# Protein content of human Calu-3 lung epithelial cells, mock-infected or infected with SARS-CoV-2 variants (1 to 495 of 7428)

Calu-3 is a human lung adenocarcinoma cell line with airway epithelial features, widely used for SARS-CoV-2 infection because it expresses the ACE2 receptor and the TMPRSS2 protease. Cells were mock-infected or infected with the ancestral B.1 strain or the Delta or Omicron BA.1 variants, and harvested 6, 12 or 24 hours later. Whole-cell lysates were labelled with isobaric tags and measured after peptide fractionation. This page pools all of these conditions into a single picture of what the cells contain.

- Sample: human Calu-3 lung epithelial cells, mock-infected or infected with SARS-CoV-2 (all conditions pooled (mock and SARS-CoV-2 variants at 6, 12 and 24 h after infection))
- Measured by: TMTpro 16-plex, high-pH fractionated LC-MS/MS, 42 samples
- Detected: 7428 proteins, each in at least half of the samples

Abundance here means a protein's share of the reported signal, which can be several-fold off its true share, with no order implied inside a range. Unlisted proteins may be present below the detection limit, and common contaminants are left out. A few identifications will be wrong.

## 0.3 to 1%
Actin, cytoplasmic 1 (ACTB); Neuroblast differentiation-associated protein AHNAK (AHNAK); Cytoplasmic dynein 1 heavy chain 1 (DYNC1H1); Filamin-A (FLNA); Myosin-9 (MYH9); Plectin (PLEC); Spectrin alpha chain, non-erythrocytic 1 (SPTAN1).

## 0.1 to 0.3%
Acetyl-CoA carboxylase 1 (ACACA); Alpha-actinin-1 (ACTN1); Alpha-actinin-4 (ACTN4); Annexin A2 (ANXA2); Annexin A4 (ANXA4); Sodium/potassium-transporting ATPase subunit alpha-1 (ATP1A1); Sarcoplasmic/endoplasmic reticulum calcium ATPase 2 (ATP2A2); Cullin-associated NEDD8-dissociated protein 1 (CAND1); Calnexin (CANX); Calpastatin (CAST); T-complex protein 1 subunit epsilon (CCT5); T-complex protein 1 subunit theta (CCT8); Clathrin heavy chain 1 (CLTC); Coatomer subunit alpha (COPA); Desmoplakin (DSP); Dystonin (DST); Elongation factor 1-alpha 1 (EEF1A1); Elongation factor 2 (EEF2); Eukaryotic translation initiation factor 3 subunit A (EIF3A); Eukaryotic translation initiation factor 4 gamma 1 (EIF4G1).
Alpha-enolase (ENO1); Band 4.1-like protein 2 (EPB41L2); Epiplakin (EPPK1); Bifunctional glutamate/proline--tRNA ligase (EPRS1); Ezrin (EZR); Fatty acid synthase (FASN); Filamin-B (FLNB); Glyceraldehyde-3-phosphate dehydrogenase (GAPDH); Stalled ribosome sensor GCN1 (GCN1); Glucose-6-phosphate isomerase (GPI); Vigilin (HDLBP); Heterogeneous nuclear ribonucleoprotein M (HNRNPM); Heterogeneous nuclear ribonucleoprotein U (HNRNPU); Heat shock protein HSP 90-alpha (HSP90AA1); Heat shock protein HSP 90-beta (HSP90AB1); Endoplasmin (HSP90B1); Heat shock 70 kDa protein 1B (HSPA1B); Heat shock 70 kDa protein 4 (HSPA4); Endoplasmic reticulum chaperone BiP (HSPA5); Heat shock cognate 71 kDa protein (HSPA8).
Stress-70 protein, mitochondrial (HSPA9); 60 kDa heat shock protein, mitochondrial (HSPD1); E3 ubiquitin-protein ligase HUWE1 (HUWE1); Ras GTPase-activating-like protein IQGAP1 (IQGAP1); Keratin, type I cytoskeletal 18 (KRT18); Keratin, type I cytoskeletal 19 (KRT19); Kinectin (KTN1); Prelamin-A/C (LMNA); Lamin-B1 (LMNB1); Leucine-rich PPR motif-containing protein, mitochondrial (LRPPRC); Microtubule-actin cross-linking factor 1, isoforms 1/2/3/4/5 (MACF1); Microtubule-associated protein 4 (MAP4); C-1-tetrahydrofolate synthase, cytoplasmic (MTHFD1); Myosin-14 (MYH14); Unconventional myosin-VI (MYO6); Myoferlin (MYOF); Nucleolin (NCL); Protein disulfide-isomerase (P4HB); Poly [ADP-ribose] polymerase 1 (PARP1); Protein disulfide-isomerase A4 (PDIA4).
ATP-dependent 6-phosphofructokinase, platelet type (PFKP); Phosphoglycerate kinase 1 (PGK1); Pyruvate kinase PKM (PKM); Peptidyl-prolyl cis-trans isomerase A (PPIA); Periplakin (PPL); Peroxiredoxin-1 (PRDX1); DNA-dependent protein kinase catalytic subunit (PRKDC); Pre-mRNA-processing-splicing factor 8 (PRPF8); Glycogen phosphorylase, brain form (PYGB); E3 SUMO-protein ligase RanBP2 (RANBP2); U5 small nuclear ribonucleoprotein 200 kDa helicase (SNRNP200); Spectrin beta chain, non-erythrocytic 1 (SPTBN1); Stress-induced-phosphoprotein 1 (STIP1); Nesprin-2 (SYNE2); Transketolase (TKT); Talin-1 (TLN1); DNA topoisomerase 2-alpha (TOP2A); DNA topoisomerase 2-beta (TOP2B); Nucleoprotein TPR (TPR); Transcription intermediary factor 1-beta (TRIM28).
Tubulin alpha-1C chain (TUBA1C); Tubulin beta chain (TUBB); Ubiquitin-like modifier-activating enzyme 1 (UBA1); E3 ubiquitin-protein ligase UBR4 (UBR4); Vinculin (VCL); Transitional endoplasmic reticulum ATPase (VCP); Vimentin (VIM); X-ray repair cross-complementing protein 5 (XRCC5); X-ray repair cross-complementing protein 6 (XRCC6); 14-3-3 protein epsilon (YWHAE).

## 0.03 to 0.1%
Alanine--tRNA ligase, cytoplasmic (AARS1); ATP-binding cassette sub-family F member 1 (ABCF1); Very long-chain specific acyl-CoA dehydrogenase, mitochondrial (ACADVL); Apoptotic chromatin condensation inducer in the nucleus (ACIN1); ATP-citrate synthase (ACLY); Cytoplasmic aconitate hydratase (ACO1); Aconitate hydratase, mitochondrial (ACO2); Actin-related protein 3 (ACTR3); Double-stranded RNA-specific adenosine deaminase (ADAR); Afadin (AFDN); Mitochondrial inner membrane m-AAA protease component AFG3L2 (AFG3L2); Adenosylhomocysteinase (AHCY); Protein AHNAK2 (AHNAK2); Adenylate kinase 2, mitochondrial (AK2); A-kinase anchor protein 12 (AKAP12); Aldo-keto reductase family 1 member C3 (AKR1C3).
Retinaldehyde dehydrogenase 3 (ALDH1A3); Alpha-aminoadipic semialdehyde dehydrogenase (ALDH7A1); Fructose-bisphosphate aldolase A (ALDOA); Annexin A1 (ANXA1); Annexin A11 (ANXA11); Annexin A3 (ANXA3); Annexin A5 (ANXA5); AP-1 complex subunit beta-1 (AP1B1); AP-1 complex subunit gamma-1 (AP1G1); AP-2 complex subunit alpha-1 (AP2A1); AP-3 complex subunit beta-1 (AP3B1); AP-3 complex subunit delta-1 (AP3D1); Apolipoprotein L2 (APOL2); Coatomer subunit delta (ARCN1); ADP-ribosylation factor 3 (ARF3); Brefeldin A-inhibited guanine nucleotide-exchange protein 1 (ARFGEF1).
Actin-related protein 2/3 complex subunit 2 (ARPC2); Activating signal cointegrator 1 complex subunit 3 (ASCC3); Bifunctional purine biosynthesis protein ATIC (ATIC); ATP synthase F(1) complex subunit alpha, mitochondrial (ATP5F1A); ATP synthase F(1) complex subunit beta, mitochondrial (ATP5F1B); B-cell receptor-associated protein 31 (BCAP31); Bcl-2-associated transcription factor 1 (BCLAF1); eIF5-mimic protein 2 (BZW1); eIF5-mimic protein 1 (BZW2); Multifunctional protein CAD (CAD); Calretinin (CALB2); Calreticulin (CALR); Calumenin (CALU); Adenylyl cyclase-associated protein 1 (CAP1); Calpain-1 catalytic subunit (CAPN1); Calpain-2 catalytic subunit (CAPN2).
F-actin-uncapping protein LRRC16A (CARMIL1); Cell cycle and apoptosis regulator protein 2 (CCAR2); T-complex protein 1 subunit beta (CCT2); T-complex protein 1 subunit gamma (CCT3); T-complex protein 1 subunit delta (CCT4); T-complex protein 1 subunit zeta (CCT6A); T-complex protein 1 subunit eta (CCT7); CD2-associated protein (CD2AP); Serine/threonine-protein kinase MRCK beta (CDC42BPB); Cadherin-1 (CDH1); Cofilin-1 (CFL1); Cingulin (CGN); Chromodomain-helicase-DNA-binding protein 4 (CHD4); Charged multivesicular body protein 4b (CHMP4B); Cytoskeleton-associated protein 4 (CKAP4); Cytoskeleton-associated protein 5 (CKAP5).
Cytosolic non-specific dipeptidase (CNDP2); CCR4-NOT transcription complex subunit 1 (CNOT1); Coatomer subunit beta (COPB1); Coatomer subunit beta' (COPB2); Coatomer subunit gamma-1 (COPG1); Coronin-1C (CORO1C); Citrate synthase, mitochondrial (CS); Cold shock domain-containing protein E1 (CSDE1); Exportin-2 (CSE1L); Catenin alpha-1 (CTNNA1); Catenin delta-1 (CTNND1); Cathepsin D (CTSD); Src substrate cortactin (CTTN); Cullin-4B (CUL4B); Aspartate--tRNA ligase, cytoplasmic (DARS1); DNA damage-binding protein 1 (DDB1).
ATP-dependent RNA helicase DDX1 (DDX1); Probable ATP-dependent RNA helicase DDX17 (DDX17); ATP-dependent RNA helicase DDX18 (DDX18); ATP-dependent RNA helicase DDX19A (DDX19A); Nucleolar RNA helicase 2 (DDX21); ATP-dependent RNA helicase DDX3X (DDX3X); Probable ATP-dependent RNA helicase DDX46 (DDX46); Probable ATP-dependent RNA helicase DDX5 (DDX5); ATP-dependent RNA helicase DHX15 (DHX15); ATP-dependent RNA helicase A (DHX9); Protein diaphanous homolog 1 (DIAPH1); DnaJ homolog subfamily C member 13 (DNAJC13); Dynamin-2 (DNM2); Desmoglein-2 (DSG2); Early endosome antigen 1 (EEA1); Elongation factor 1-delta (EEF1D).
Elongation factor 1-gamma (EEF1G); 116 kDa U5 small nuclear ribonucleoprotein component (EFTUD2); Eukaryotic translation initiation factor 2 subunit 2 (EIF2S2); Eukaryotic translation initiation factor 3 subunit B (EIF3B); Eukaryotic translation initiation factor 3 subunit C (EIF3C); Eukaryotic translation initiation factor 3 subunit L (EIF3L); Eukaryotic initiation factor 4A-I (EIF4A1); Eukaryotic translation initiation factor 4 gamma 2 (EIF4G2); Eukaryotic translation initiation factor 5 (EIF5); Eukaryotic translation initiation factor 5A-1 (EIF5A); Eukaryotic translation initiation factor 5B (EIF5B); Endoplasmic reticulum aminopeptidase 2 (ERAP2); Receptor tyrosine-protein kinase erbB-2 (ERBB2); Endoplasmic reticulum resident protein 29 (ERP29); Extended synaptotagmin-1 (ESYT1); Eukaryotic peptide chain release factor subunit 1 (ETF1).
Electron transfer flavoprotein subunit alpha, mitochondrial (ETFA); Envoplakin (EVPL); Phenylalanine--tRNA ligase beta subunit (FARSB); Fumarate hydratase, mitochondrial (FH); Peptidyl-prolyl cis-trans isomerase FKBP4 (FKBP4); Protein flightless-1 homolog (FLII); Far upstream element-binding protein 1 (FUBP1); RNA-binding protein FXR1 (FXR1); Glucose-6-phosphate 1-dehydrogenase (G6PD); Neutral alpha-glucosidase AB (GANAB); Glycine--tRNA ligase (GARS1); Trifunctional purine biosynthetic protein adenosine-3 (GART); Rab GDP dissociation inhibitor beta (GDI2); Elongation factor G, mitochondrial (GFM1); Glutamine--fructose-6-phosphate aminotransferase [isomerizing] 1 (GFPT1); Glutamate dehydrogenase 1, mitochondrial (GLUD1).
GMP synthase [glutamine-hydrolyzing] (GMPS); Golgin subfamily A member 3 (GOLGA3); Golgin subfamily A member 4 (GOLGA4); Golgin subfamily B member 1 (GOLGB1); Aspartate aminotransferase, mitochondrial (GOT2); Glycerol-3-phosphate dehydrogenase, mitochondrial (GPD2); Growth factor receptor-bound protein 7 (GRB7); Gelsolin (GSN); Eukaryotic peptide chain release factor GTP-binding subunit ERF3A (GSPT1); General transcription factor II-I (GTF2I); GTP-binding protein 4 (GTPBP4); Histone H2B type 2-E (H2BC21); Histone H3.1 (H3C1); Histone H4 (H4C1); Trifunctional enzyme subunit alpha, mitochondrial (HADHA); Trifunctional enzyme subunit beta, mitochondrial (HADHB).
Hepatoma-derived growth factor (HDGF); HEAT repeat-containing protein 1 (HEATR1); Huntingtin-interacting protein 1-related protein (HIP1R); Hexokinase-1 (HK1); Hexokinase-2 (HK2); Heterogeneous nuclear ribonucleoprotein A1 (HNRNPA1); Heterogeneous nuclear ribonucleoproteins A2/B1 (HNRNPA2B1); Heterogeneous nuclear ribonucleoprotein A3 (HNRNPA3); Heterogeneous nuclear ribonucleoproteins C1/C2 (HNRNPC); Heterogeneous nuclear ribonucleoprotein K (HNRNPK); Heterogeneous nuclear ribonucleoprotein L (HNRNPL); Heterogeneous nuclear ribonucleoprotein R (HNRNPR); Heterogeneous nuclear ribonucleoprotein U-like protein 1 (HNRNPUL1); Heterogeneous nuclear ribonucleoprotein U-like protein 2 (HNRNPUL2); Peroxisomal multifunctional enzyme type 2 (HSD17B4); 10 kDa heat shock protein, mitochondrial (HSPE1).
Heat shock protein 105 kDa (HSPH1); Hypoxia up-regulated protein 1 (HYOU1); Isoleucine--tRNA ligase, cytoplasmic (IARS1); Isoleucine--tRNA ligase, mitochondrial (IARS2); Isocitrate dehydrogenase [NADP] cytoplasmic (IDH1); Isocitrate dehydrogenase [NADP], mitochondrial (IDH2); Insulin-like growth factor 2 mRNA-binding protein 3 (IGF2BP3); Interleukin enhancer-binding factor 3 (ILF3); MICOS complex subunit MIC60 (IMMT); Inosine-5'-monophosphate dehydrogenase 2 (IMPDH2); Inositol polyphosphate 4-phosphatase type II (INPP4B); Importin-7 (IPO7); Integrin beta-1 (ITGB1); Inositol 1,4,5-trisphosphate-gated calcium channel ITPR3 (ITPR3); Junction plakoglobin (JUP); Lysine--tRNA ligase (KARS1).
Far upstream element-binding protein 2 (KHSRP); Kinesin-like protein KIF13B (KIF13B); Kinesin-like protein KIF1A (KIF1A); Kinesin-1 heavy chain (KIF5B); Importin subunit beta-1 (KPNB1); Laminin subunit alpha-3 (LAMA3); Laminin subunit gamma-2 (LAMC2); Cytosol aminopeptidase (LAP3); La-related protein 1 (LARP1); Leucine--tRNA ligase, cytoplasmic (LARS1); L-lactate dehydrogenase A chain (LDHA); L-lactate dehydrogenase B chain (LDHB); Lamin-B2 (LMNB2); LIM domain only protein 7 (LMO7); Lipopolysaccharide-responsive and beige-like anchor protein (LRBA); Leucine-rich repeat flightless-interacting protein 1 (LRRFIP1).
Leukotriene A-4 hydrolase (LTA4H); Core histone macro-H2A.1 (MACROH2A1); Microtubule-associated protein 1B (MAP1B); Matrin-3 (MATR3); DNA replication licensing factor MCM2 (MCM2); DNA replication licensing factor MCM3 (MCM3); DNA replication licensing factor MCM6 (MCM6); Malate dehydrogenase, cytoplasmic (MDH1); Malate dehydrogenase, mitochondrial (MDH2); Midasin (MDN1); Proliferation marker protein Ki-67 (MKI67); Moesin (MSN); Major vault protein (MVP); Interferon-induced GTP-binding protein Mx1 (MX1); Myb-binding protein 1A (MYBBP1A); Myosin-10 (MYH10).
Myosin regulatory light chain 12B (MYL12B); Unconventional myosin-XVIIIa (MYO18A); Unconventional myosin-Ib (MYO1B); Unconventional myosin-Ic (MYO1C); Unconventional myosin-Ie (MYO1E); Unconventional myosin-Vb (MYO5B); Nucleoprotein (N) from Severe acute respiratory syndrome coronavirus 2; N-alpha-acetyltransferase 15, NatA auxiliary subunit (NAA15); Nicotinamide phosphoribosyltransferase (NAMPT); Asparagine--tRNA ligase, cytoplasmic (NARS1); Nuclear autoantigenic sperm protein (NASP); RNA cytidine acetyltransferase (NAT10); Nck-associated protein 1 (NCKAP1); Protein Niban 2 (NIBAN2); Nucleoside diphosphate kinase B (NME2); NAD(P) transhydrogenase, mitochondrial (NNT).
Nucleolar and coiled-body phosphoprotein 1 (NOLC1); BOS complex subunit NOMO3 (NOMO3); Non-POU domain-containing octamer-binding protein (NONO); Nucleolar protein 56 (NOP56); Puromycin-sensitive aminopeptidase (NPEPPS); Nucleophosmin (NPM1); Vesicle-fusing ATPase (NSF); RNA cytosine C(5)-methyltransferase NSUN2 (NSUN2); Nuclear migration protein nudC (NUDC); Nuclear mitotic apparatus protein 1 (NUMA1); Nuclear pore complex protein Nup205 (NUP205); Nuclear pore complex protein Nup93 (NUP93); Nuclear pore complex protein Nup98-Nup96 (NUP98); Obg-like ATPase 1 (OLA1); Dynamin-like GTPase OPA1, mitochondrial (OPA1); Proliferation-associated protein 2G4 (PA2G4).
Polyadenylate-binding protein 1 (PABPC1); Protein kinase C and casein kinase substrate in neurons protein 2 (PACSIN2); Protein mono-ADP-ribosyltransferase PARP4 (PARP4); Poly(rC)-binding protein 1 (PCBP1); Proliferating cell nuclear antigen (PCNA); Protein RRP5 homolog (PDCD11); Programmed cell death 6-interacting protein (PDCD6IP); Protein disulfide-isomerase A3 (PDIA3); Profilin-1 (PFN1); Phosphoglycerate mutase 1 (PGAM1); 6-phosphogluconate dehydrogenase, decarboxylating (PGD); Phosphoglucomutase-1 (PGM1); D-3-phosphoglycerate dehydrogenase (PHGDH); Procollagen-lysine,2-oxoglutarate 5-dioxygenase 2 (PLOD2); Plastin-1 (PLS1); Plastin-3 (PLS3).
Polyribonucleotide nucleotidyltransferase 1, mitochondrial (PNPT1); Inorganic pyrophosphatase (PPA1); Peptidyl-prolyl cis-trans isomerase B (PPIB); Protein phosphatase 1 regulatory subunit 12A (PPP1R12A); Serine/threonine-protein phosphatase 2A 65 kDa regulatory subunit A alpha isoform (PPP2R1A); Peroxiredoxin-6 (PRDX6); Prolyl endopeptidase (PREP); Glucosidase 2 subunit beta (PRKCSH); Protein arginine N-methyltransferase 1 (PRMT1); Pre-mRNA-processing factor 6 (PRPF6); Protein PRRC2C (PRRC2C); PC4 and SFRS1-interacting protein (PSIP1); 26S proteasome regulatory subunit 4 (PSMC1); 26S proteasome regulatory subunit 7 (PSMC2); 26S proteasome regulatory subunit 6A (PSMC3); 26S proteasome regulatory subunit 8 (PSMC5).
26S proteasome regulatory subunit 10B (PSMC6); 26S proteasome non-ATPase regulatory subunit 1 (PSMD1); 26S proteasome non-ATPase regulatory subunit 11 (PSMD11); 26S proteasome non-ATPase regulatory subunit 12 (PSMD12); 26S proteasome non-ATPase regulatory subunit 13 (PSMD13); 26S proteasome non-ATPase regulatory subunit 2 (PSMD2); 26S proteasome non-ATPase regulatory subunit 3 (PSMD3); Polypyrimidine tract-binding protein 1 (PTBP1); Poly(U)-binding-splicing factor PUF60 (PUF60); Glycogen phosphorylase, liver form (PYGL); Glutamine--tRNA ligase (QARS1); Ras-related protein Rab-1A (RAB1A); Small ribosomal subunit protein RACK1 (RACK1); DNA repair protein RAD50 (RAD50); Ankycorbin (RAI14); Ran GTPase-activating protein 1 (RANGAP1).
Arginine--tRNA ligase, cytoplasmic (RARS1); Ras GTPase-activating protein 1 (RASA1); RNA-binding motif protein, X chromosome (RBMX); ATP-dependent DNA helicase Q1 (RECQL); Telomere-associated protein RIF1 (RIF1); E3 ubiquitin-protein ligase RNF213 (RNF213); Rho-associated protein kinase 1 (ROCK1); Large ribosomal subunit protein uL1 (RPL10A); Large ribosomal subunit protein eL19 (RPL19); Large ribosomal subunit protein uL3 (RPL3); Large ribosomal subunit protein uL4 (RPL4); Large ribosomal subunit protein uL18 (RPL5); Large ribosomal subunit protein uL30 (RPL7); Large ribosomal subunit protein eL8 (RPL7A); Large ribosomal subunit protein uL10 (RPLP0); Dolichyl-diphosphooligosaccharide--protein glycosyltransferase subunit 1 (RPN1).
Dolichyl-diphosphooligosaccharide--protein glycosyltransferase subunit 2 (RPN2); Small ribosomal subunit protein eS10 (RPS10); Small ribosomal subunit protein uS5 (RPS2); Ubiquitin-ribosomal protein eS31 fusion protein (RPS27A); Small ribosomal subunit protein uS3 (RPS3); Small ribosomal subunit protein eS1 (RPS3A); Small ribosomal subunit protein eS4, X isoform (RPS4X); Ribosomal protein S6 kinase alpha-3 (RPS6KA3); Small ribosomal subunit protein uS4 (RPS9); Ribosome-binding protein 1 (RRBP1); RNA-splicing ligase RtcB homolog (RTCB); RuvB-like 1 (RUVBL1); RuvB-like 2 (RUVBL2); SUMO-activating enzyme subunit 1 (SAE1); Scaffold attachment factor B1 (SAFB); Sterile alpha motif domain-containing protein 9 (SAMD9).
Sterol carrier protein 2 (SCP2); Septin-7 (SEPTIN7); Septin-9 (SEPTIN9); SERPINE1 mRNA-binding protein 1 (SERBP1); Leukocyte elastase inhibitor (SERPINB1); Splicing factor 3A subunit 1 (SF3A1); Splicing factor 3B subunit 1 (SF3B1); Splicing factor 3B subunit 2 (SF3B2); Splicing factor 3B subunit 3 (SF3B3); Splicing factor, proline- and glutamine-rich (SFPQ); Superkiller complex protein 3 (SKIC3); Solute carrier family 12 member 2 (SLC12A2); Mitochondrial adenyl nucleotide antiporter SLC25A24 (SLC25A24); Solute carrier family 25 member 3 (SLC25A3); Amino acid transporter heavy chain SLC3A2 (SLC3A2); STE20-like serine/threonine-protein kinase (SLK).
SWI/SNF-related matrix-associated actin-dependent regulator of chromatin subfamily A member 5 (SMARCA5); Structural maintenance of chromosomes protein 1A (SMC1A); Structural maintenance of chromosomes protein 2 (SMC2); Structural maintenance of chromosomes protein 3 (SMC3); Structural maintenance of chromosomes protein 4 (SMC4); Staphylococcal nuclease domain-containing protein 1 (SND1); C-Jun-amino-terminal kinase-interacting protein 4 (SPAG9); SPATS2-like protein (SPATS2L); Signal recognition particle subunit SRP54 (SRP54); Lupus La protein (SSB); Hsc70-interacting protein (ST13); Signal transducer and activator of transcription 1-alpha/beta (STAT1); Double-stranded RNA-binding protein Staufen homolog 1 (STAU1); Succinate--CoA ligase [GDP-forming] subunit beta, mitochondrial (SUCLG2); FACT complex subunit SPT16 (SUPT16H); Transcription elongation factor SPT5 (SUPT5H).
Supervillin (SVIL); Heterogeneous nuclear ribonucleoprotein Q (SYNCRIP); Transgelin-2 (TAGLN2); Transaldolase (TALDO1); Threonine--tRNA ligase 1, cytoplasmic (TARS1); Treacle protein (TCOF1); T-complex protein 1 subunit alpha (TCP1); Testin (TES); Transferrin receptor protein 1 (TFRC); Protein-glutamine gamma-glutamyltransferase 2 (TGM2); Thrombospondin-1 (THBS1); Thyroid hormone receptor-associated protein 3 (THRAP3); Tight junction protein 2 (TJP2); 182 kDa tankyrase-1-binding protein (TNKS1BP1); Mitochondrial import receptor subunit TOM70 (TOMM70); DNA topoisomerase 1 (TOP1).
Triosephosphate isomerase (TPI1); Tropomyosin alpha-1 chain (TPM1); Heat shock protein 75 kDa, mitochondrial (TRAP1); E3 ubiquitin/ISG15 ligase TRIM25 (TRIM25); Thyroid receptor-interacting protein 11 (TRIP11); Elongation factor Tu, mitochondrial (TUFM); SUMO-activating enzyme subunit 2 (UBA2); UDP-glucose:glycoprotein glucosyltransferase 1 (UGGT1); UTP--glucose-1-phosphate uridylyltransferase (UGP2); Regulator of nonsense transcripts 1 (UPF1); Cytochrome b-c1 complex subunit 2, mitochondrial (UQCRC2); General vesicular transport factor p115 (USO1); Ubiquitin carboxyl-terminal hydrolase 5 (USP5); Ubiquitin carboxyl-terminal hydrolase 7 (USP7); Ubiquitin carboxyl-terminal hydrolase 9X (USP9X); Small subunit processome component 20 homolog (UTP20).
Vesicle-associated membrane protein-associated protein A (VAPA); Valine--tRNA ligase (VARS1); Non-selective voltage-gated ion channel VDAC1 (VDAC1); Intermembrane lipid transfer protein VPS13C (VPS13C); Vacuolar protein sorting-associated protein 35 (VPS35); Tryptophan--tRNA ligase, cytoplasmic (WARS1); WD repeat-containing protein 1 (WDR1); Exportin-1 (XPO1); Exportin-5 (XPO5); Tyrosine--tRNA ligase, cytoplasmic (YARS1); 14-3-3 protein gamma (YWHAG); 14-3-3 protein eta (YWHAH); 14-3-3 protein zeta/delta (YWHAZ); Zinc finger protein 638 (ZNF638).

Very large scaffolding and cytoskeletal proteins such as plectin, AHNAK, non-muscle myosin-9, dynein heavy chain and filamin-A lead the list, partly because summed peptide intensity grows with protein size. The epithelial origin shows in keratins 18 and 19, desmoplakin and periplakin, alongside abundant chaperones (HSP90, HSC70, BiP, endoplasmin) and glycolytic enzymes. Infected and mock samples are combined here, so virus-induced proteins are diluted by uninfected material.